**Mus musculus Lamp5, Lysosome-associated membrane glycoprotein 5**

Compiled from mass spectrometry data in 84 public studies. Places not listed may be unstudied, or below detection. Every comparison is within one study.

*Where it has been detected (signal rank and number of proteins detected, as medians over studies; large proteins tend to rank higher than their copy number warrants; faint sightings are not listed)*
brainstem  #870 of 5000 (2 studies, 770 to 980)
spinal cord  #1100 of 3400 (4 studies, 630 to 2100)
hypothalamus  #1700 of 6300 (5 studies, 1200 to 2900)
cerebral cortex  #2000 of 6800 (6 studies, 1300 to 5200)
retina  #1800 of 5400 (6 studies, 1600 to 3300)
nucleus accumbens  #1100 of 1700 (2 studies, 870 to 1300)
ventral tegmental area  #1600 of 3200 (1 study)
cortex  #2200 of 5400 (2 studies, 1700 to 2700)
midbrain  #2200 of 5100 (1 study)
brain  #2500 of 6000 (22 studies, middle half 2000 to 3100)
striatum  #2600 of 5700 (7 studies, 2100 to 3500)
hippocampus  #2900 of 5800 (15 studies, middle half 2200 to 3800)
corpus callosum  #2700 of 4500 (1 study)
hippocampal neurons  #3700 of 8000 (1 study)
neural retina  #3500 of 6200 (2 studies, 3200 to 3800)
cultured hippocampal neurons  #2900 of 4400 (1 study)
forebrain  #4400 of 7600 (1 study)
prefrontal cortex  #4100 of 6300 (2 studies, 3900 to 4200)
thalamus  #5700 of 8800 (1 study)

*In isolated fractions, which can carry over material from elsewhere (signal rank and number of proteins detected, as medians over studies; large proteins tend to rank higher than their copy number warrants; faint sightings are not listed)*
brain, extracellular vesicles  #320 of 2100 (3 studies, 210 to 510)
striatum, synaptic membranes  #680 of 2400 (1 study)
inferior colliculus, synaptosome-enriched P2 fraction  #1000 of 4700 (1 study)
brain and spinal cord, myelin  #1200 of 4400 (1 study)
cerebral cortex, synaptosomes  #1600 of 8100 (1 study)
hippocampus, synaptosomes  #1500 of 5600 (2 studies, 840 to 2100)
striatum, synaptosomes  #1800 of 7800 (1 study)

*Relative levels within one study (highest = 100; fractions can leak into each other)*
cerebral cortex 100, hippocampus 61, cerebellum 45
dorsal spinal cord 100, sciatic nerve 5, dorsal root ganglion 2
striatum 100, tectum 94, olfactory bulb 78, frontal cortex 71, down to cerebellum 16

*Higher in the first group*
4 weeks vs 1 week of age — brain of C57BL/6J mice — 3.4-fold (n=9)

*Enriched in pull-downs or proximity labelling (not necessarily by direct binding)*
anti-IgLON5 antibody-induced IgLON5 cluster proximity labeling vs control IgG labeling — primary hippocampal neurons from wild-type neonatal mice cultured to DIV12, biotinylated by antibody-guided proximity labeling — quantified only in anti-IgLON5 (n=4)

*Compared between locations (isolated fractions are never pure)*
dorsal spinal cord vs dorsal root ganglia — Mus musculus — 57-fold higher (n=6)